PALM3, Paralemmin-3, Homo sapiens

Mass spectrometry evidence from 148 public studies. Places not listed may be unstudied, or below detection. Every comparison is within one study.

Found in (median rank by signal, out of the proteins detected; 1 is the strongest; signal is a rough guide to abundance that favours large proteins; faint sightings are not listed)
kidney tubulointerstitium — rank 990 of 6800 (1 study)
liver spheroids — rank 970 of 5900 (1 study)
BT-20 cells — rank 1200 of 8100 (1 study)
colon cancer cells — rank 1100 of 6100 (1 study)
kidney tubules — rank 1100 of 5000 (1 study)
hepatocytes — rank 1100 of 3500 (7 studies, 710 to 1400)
trophoblast stem cells — rank 1300 of 5200 (2 studies, 810 to 1800)
kidney cortex — rank 1300 of 4600 (2 studies, 1100 to 1400)
pancreas — rank 1500 of 6200 (3 studies, 1400 to 3000)
primary hepatocytes — rank 1800 of 5400 (2 studies, 1600 to 1900)
liver — rank 1700 of 4700 (19 studies, middle half 1200 to 2000)
kidney — rank 1400 of 3200 (7 studies, 1000 to 1900)
oocytes — rank 1100 of 1900 (1 study)
Caco-2 cells — rank 2100 of 6300 (2 studies, 1900 to 2300)
Caco-2 cells (Homo sapiens with Severe acute respiratory syndrome coronavirus 2) — rank 2300 of 7400 (1 study)
metastatic pancreatic ductal adenocarcinoma tumor — rank 2300 of 7000 (1 study)
hepatocyte spheroids — rank 1800 of 3200 (3 studies, 1400 to 1800)
exocrine pancreas — rank 2600 of 6700 (1 study)
Calu-3 cells — rank 2700 of 7400 (1 study)
germinal vesicle oocytes — rank 2500 of 6000 (1 study)
intestinal organoid monolayers (Homo sapiens with microbial community) — rank 2600 of 6300 (1 study)
exocrine pancreas parenchyma — rank 2600 of 5900 (1 study)
Calu-3 cells (Homo sapiens with Severe acute respiratory syndrome coronavirus 2) — rank 3000 of 7400 (2 studies, 2900 to 3100)
embryonic stem cells — rank 3400 of 9000 (3 studies, 3000 to 4500)
colorectal cancer organoids — rank 2900 of 6200 (1 study)
T-REx-293 cells — rank 3800 of 8900 (1 study)
intestinal epithelial cell monolayers — rank 3000 of 5500 (1 study)
pancreatic stroma — rank 3100 of 5300 (1 study)
pancreatic duct-like organoids — rank 3000 of 5200 (2 studies, 1900 to 4100)
A673 cells — rank 3600 of 6300 (1 study)
HAP1 cells — rank 4000 of 7600 (5 studies, 590 to 6600)
U2OS cells — rank 3900 of 7100 (2 studies, 2700 to 5100)
esophagus — rank 3600 of 6000 (1 study)
mammary xenograft tumor (Homo sapiens with Mus musculus) — rank 4200 of 8100 (1 study)
2-cell embryo — rank 3700 of 6100 (1 study)
induced neurons — rank 4200 of 7600 (3 studies, 3100 to 4400)
MCF7 cells — rank 4500 of 8400 (4 studies, 3800 to 5000)
HEK293 Flp-In cells — rank 4500 of 8400 (1 study)
KBM-7 cells — rank 4400 of 7500 (1 study)
cancer cell lines — rank 4400 of 7300 (1 study)
induced pluripotent stem cells — rank 4600 of 7800 (10 studies, middle half 4300 to 5100)
HepG2 cells — rank 4600 of 7700 (7 studies, 2800 to 5000)
foreskin fibroblasts — rank 5000 of 9000 (1 study)
enteroids — rank 4200 of 6300 (1 study)
NB1 cells — rank 4500 of 6700 (1 study)
jejunal enteroids — rank 4500 of 6700 (1 study)
iPSC-derived neurons — rank 4800 of 7500 (2 studies, 3900 to 5700)
HFFF2 cells (Homo sapiens with Human betaherpesvirus 5) — rank 4700 of 6800 (1 study)
SH-SY5Y cells — rank 5400 of 8700 (5 studies, 4300 to 5900)
KYSE-270 cells — rank 5300 of 8300 (1 study)
embryoid bodies — rank 5000 of 7200 (1 study)
iPSC-derived astrocytes (Homo sapiens with JC polyomavirus) — rank 5200 of 7600 (1 study)
prostate cancer cells — rank 5800 of 9600 (1 study)
ovarian tumor — rank 5100 of 7300 (1 study)
BT-549 cells — rank 5200 of 7500 (1 study)
PC-3 cells — rank 5900 of 9000 (1 study)
prefrontal cortex — rank 5800 of 8500 (1 study)
HT-29 cells — rank 6400 of 9400 (2 studies, 6200 to 6600)
iPSC-derived cardiomyocytes — rank 6900 of 11000 (1 study)

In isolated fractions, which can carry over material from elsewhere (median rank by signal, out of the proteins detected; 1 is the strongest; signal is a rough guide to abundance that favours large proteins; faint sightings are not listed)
NBL-S cells, plasma membrane — rank 650 of 4800 (1 study)
HEK293T cells, extracellular vesicles — rank 790 of 4200 (1 study)
Kelly cells, plasma membrane — rank 710 of 3400 (1 study)
lung adenocarcinoma cell lines, membranes — rank 610 of 2200 (1 study)
liver, low-speed pellet — rank 810 of 3600 (1 study)

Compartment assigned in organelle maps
plasma membrane — U2OS cells, Flp-In 293 cells, HEK293 cells
mitochondrial matrix (UniProt gives cytoplasm and cell membrane) — HCC827 cells

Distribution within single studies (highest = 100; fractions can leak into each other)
endometrium cancer cell lines 100, soft tissue cancer cell lines 70, bone cancer cell lines 38, breast cancer cell lines 36, down to thyroid cancer cells 9
HCC1187 cells 100, HCC70 cells 45, HCC1937 cells 44, MCF7 cells 41, down to SK-BR-3 cells 12
BT-20 cells 100, MCF7 cells 22, HCC1419 cells 19, T47D cells 16, down to MDA-MB-157 cells 9
HCC1937 cells 100, BT-549 cells 19, MDA-MB-468 cells 11, SUM185PE cells 9, down to HCC2157 cells 7
hepatocytes 100, Kupffer cells 1
induced pluripotent stem cells 100, embryoid bodies 43, foreskin fibroblasts 28
induced pluripotent stem cells 100, RKO cells 30, HT-29 cells 11
embryonic stem cells 100, embryoid bodies 64, foreskin fibroblasts 42

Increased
gefitinib (48 h) vs untreated, both with control siRNA — human A431 epidermoid carcinoma cells — 1.4-fold (n=3)
5 µM FRB44 vs untreated — patient-derived GNS166 glioma stem cells cultured as adherent neural stem cell cultures — quantified only in FRB44 (n=4)
5 µM FRB56 vs untreated — patient-derived GNS166 glioma stem cells cultured as adherent neural stem cell cultures — quantified only in FRB56 (n=4)
NAA35 knockout vs wild type — human HAP1 cells — quantified only in NAA35 KO (n=4)
hypoxia (1% O2, 1 week) vs normoxia (21% O2) — human HEK293 wild-type cells — 1.7-fold (n=3)
chronic heat stress 39 °C for 4 days vs 37 °C, wild type — human HEK293T cells — 2-fold (n=3)
Ngn2-induced neurons (18 days) vs hiPSCs — human hiPSC-derived Ngn2-induced neurons vs human hiPSCs — 4-fold (n=2)
day 14 of neuronal induction vs undifferentiated iPSCs — human iPSC-derived cells carrying doxycycline-inducible NGN2, cultured feeder-free — 1.9-fold (n=3)
day 17 of differentiation vs day 0 iPSCs — human Ff-I01 iPSCs differentiated into hepatocyte-like cells in 2D culture — 1.7-fold (n=2)
STARD7 shRNA knockdown vs control shRNA — human MCF7 breast cancer cells — 1.9-fold (n=3)
long-term estrogen-deprived (LTED) cells in their own estrogen-free medium vs parental cells in normal medium — human MCF7 breast cancer cells — 2.1-fold (n=3)
day 59 duct-like organoids vs day 13 pancreatic progenitors — pancreatic cells differentiated in vitro from human embryonic stem cell line HUES8 — 11-fold (n=3)
late-stage vs early-stage model — bioprinted 3D vascularized placenta barrier tissue models made from primary human trophoblasts and stroma cells — 6.4-fold (n=3)
heterozygous USP7 knockout vs wild type, differentiated — human SH-SY5Y neuroblastoma cells — 2.5-fold (n=3)
FT671 vs DMSO, undifferentiated — human SH-SY5Y neuroblastoma cells — 4-fold (n=3)
acidic pH 6.4 vs pH 7.4, both in hypoxia — human SW1222 colorectal cancer cells — 1.8-fold (n=3)

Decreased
perihilar cholangiocarcinoma vs intrahepatic cholangiocarcinoma on normal liver — fresh-frozen tumour tissue from patients with liver or bile duct cancers — 7.4-fold (n=5)
interferon gamma (600 ng/ml, 48 h) vs DMSO vehicle control — colorectal cancer patient-derived organoid cells expanded in culture — 3.4-fold (n=3)
embryoid bodies vs iPSCs — embryoid bodies differentiated from human hi12 iPSCs vs human hi12 induced pluripotent stem cells — 2.3-fold (n=3)
embryoid body differentiation vs undifferentiated stem cells — embryoid bodies differentiated from human H9 embryonic stem cells vs human H9 embryonic stem cells — 1.6-fold (n=3)
embryoid body differentiation vs undifferentiated stem cells — embryoid bodies differentiated from human HS980 embryonic stem cells vs human HS980 embryonic stem cells — 1.6-fold (n=3)
neoplastic parenchyma vs histologically healthy acinar parenchyma — microdissected parenchymal regions of pancreas from pancreatic ductal adenocarcinoma patients — 2.7-fold (n=9)
CB039 (24 h) vs DMSO — human HCT-116 colon cancer cells — 1.7-fold (n=4)
CB093 (24 h) vs DMSO — human HCT-116 colon cancer cells — 1.8-fold (n=4)
MG132 vs DMSO in cysteine-free medium — human HEK293T cells — 1.7-fold (n=4)
induced hepatocytes vs iPSCs, both control — induced hepatocytes differentiated from human iPSCs in culture vs human induced pluripotent stem cells — 1.8-fold (n=5)
day 2 vs day 0 of neuronal differentiation — H9 human embryonic stem cells differentiating into induced neurons by NGN2 induction — 2-fold (n=2)
day 4 vs day 0 of neuronal differentiation — H9 human embryonic stem cells differentiating into induced neurons by NGN2 induction — 3.3-fold (n=2)
day 6 vs day 0 of neuronal differentiation — H9 human embryonic stem cells differentiating into induced neurons by NGN2 induction — 4.4-fold (n=2)
day 8 vs day 0 of neuronal differentiation — H9 human embryonic stem cells differentiating into induced neurons by NGN2 induction — 3.4-fold (n=2); this study has 2 more such comparisons
TNFα and IL-1β stimulation (14 days) vs unstimulated — small extracellular vesicles from the supernatant of human iPSC-derived astrocytes — 3.4-fold (n=5)
day 3 of neuronal differentiation vs undifferentiated iPSCs — human KOLF2.1J iPSCs differentiated into neurons in culture — 6-fold (n=5)
day 7 of neuronal differentiation vs undifferentiated iPSCs — human KOLF2.1J iPSCs differentiated into neurons in culture — 3.9-fold (n=5)
day 10 of neuronal differentiation vs undifferentiated iPSCs — human KOLF2.1J iPSCs differentiated into neurons in culture — 2.7-fold (n=5)
day 7 of differentiation vs day 0 iPSCs — human Ff-I01 iPSCs differentiated into hepatocyte-like cells in 2D culture — 1.7-fold (n=3)
day 9 of differentiation vs day 0 iPSCs — human Ff-I01 iPSCs differentiated into hepatocyte-like cells in 2D culture — 2.6-fold (n=3)
hepatocellular carcinoma tumor vs adjacent non-tumor tissue — liver tissue from patients with hepatocellular carcinoma — 7.1-fold (n=124)
hepatocellular carcinoma tumor vs matched adjacent non-tumor tissue — liver tissue of hepatocellular carcinoma patients — 7.3-fold (n=8)
hepatocellular carcinoma tumor vs adjacent non-tumorous liver — immune cell-depleted cell pellets (tumor, hepatocyte and stromal cells) from liver tissue of patients with hepatocellular carcinoma — 7.3-fold (n=29)
severe alcohol-related hepatitis vs healthy liver — RIPA-insoluble protein fraction of human liver tissue — 12-fold (n=11)
hepatocellular carcinoma vs healthy liver — liver biopsies from adults — 4.7-fold (n=3)
CL1-5 cell line vs CL1-0 cell line — membrane proteins from human lung adenocarcinoma cell lines — quantified only in CL1-0 (n=3)
squamous cell carcinoma vs adenocarcinoma — early-stage non-small cell lung cancer tumours — 2.3-fold (n=32)
large cell carcinoma vs adenocarcinoma — early-stage non-small cell lung cancer tumours — 1.6-fold (n=22)
large cell neuroendocrine carcinoma vs adenocarcinoma — early-stage non-small cell lung cancer tumours — 1.7-fold (n=10)
differentiation for 10 days vs undifferentiated, wild type — human SH-SY5Y neuroblastoma cells — 2.7-fold (n=3)

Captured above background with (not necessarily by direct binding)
HA-GABARAP-L2 S87/88A pull-down vs HA-only control — anti-HA pull-downs from human HEK293T cells — quantified only in S87/88A (n=3)

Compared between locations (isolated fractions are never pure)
density fraction 4 (endo-lysosomal-enriched EVs) vs fraction 1 (plasma membrane-enriched EVs) — extracellular vesicles isolated by density gradient from postmortem brain tissue of individuals with Alzheimer's disease — 2.5-fold lower (n=8)
FOXJ1-positive vs FOXJ1-negative epithelium — laser-microdissected epithelial cells from human fallopian tube lesions and high-grade serous carcinoma — 2.1-fold lower (n=25)
fibroblasts vs iPSCs — Homo sapiens — 3.6-fold lower (n=3)
foreskin fibroblasts vs H9 embryonic stem cells — Homo sapiens — 2.3-fold lower (n=3)
foreskin fibroblasts vs HS980 embryonic stem cells — Homo sapiens — 1.7-fold lower (n=3)
hepatic stellate cells vs hepatocytes — Homo sapiens — quantified only in Hepatocytes (n=3)
HT-29 cells vs iPSCs — Homo sapiens — 9.4-fold lower (n=3)
liver sinusoidal endothelial cells vs hepatocytes — Homo sapiens — quantified only in Hepatocytes (n=3)
islets vs exocrine tissue, non-pregnant — Homo sapiens — 2.5-fold lower (n=6)
RKO cells vs iPSCs — Homo sapiens — 3.3-fold lower (n=3)

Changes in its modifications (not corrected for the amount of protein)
S124 phosphorylation (A6NDB9): 1 day vs 0 min of differentiation — human pluripotent stem cells differentiating into cerebral organoids — 1.4-fold higher (n=4)
S155 phosphorylation (A6NDB9): 10% serum (10 min) vs untreated — human ML-1 cells — 3.9-fold lower (n=4)
S375 phosphorylation (A6NDB9): MRTX1257 (72 h) vs DMSO — human NCI-H358 lung cancer cells — 1.5-fold higher (n=4)
S375 phosphorylation (A6NDB9): long-term oestrogen deprivation (LTED) vs estradiol-supplemented wild type — human MCF7 breast cancer cells — 2.8-fold higher (n=3)
S420 phosphorylation (A6NDB9): 8 days vs 0 min of differentiation — human pluripotent stem cells differentiating into cerebral organoids — 1.4-fold lower (n=4)
S436 phosphorylation (A6NDB9): 8 days vs 0 min of differentiation — human pluripotent stem cells differentiating into cerebral organoids — 1.8-fold lower (n=4)
S439 phosphorylation (A6NDB9): vvDD-IL2 vaccinia virus infection vs mock — human PANC-1 pancreatic carcinoma cells — 1.4-fold lower (n=4)
S439 phosphorylation (A6NDB9): 8 days vs 0 min of differentiation — human pluripotent stem cells differentiating into cerebral organoids — 1.6-fold lower (n=4)
S72 phosphorylation (A6NDB9): cisplatin for 24 h vs untreated, V5-CT45 cells — human OVCAR5 ovarian cancer cells — quantified only in CT45 cisplatin 24h (n=4)